## Histone H3 (H3f3c), Rattus norvegicus

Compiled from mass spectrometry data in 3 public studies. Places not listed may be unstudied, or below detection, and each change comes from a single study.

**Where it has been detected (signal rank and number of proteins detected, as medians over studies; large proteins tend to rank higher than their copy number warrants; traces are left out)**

  PC12 cells  rank 1800 of 3600 (1 study)
  R28 cells  rank 2100 of 4200 (1 study)

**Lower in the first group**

  3 days of differentiation vs undifferentiated myoblasts — membrane-enriched fraction of rat L6 myoblast cell line differentiated into myotubes — 1.4× (n=3)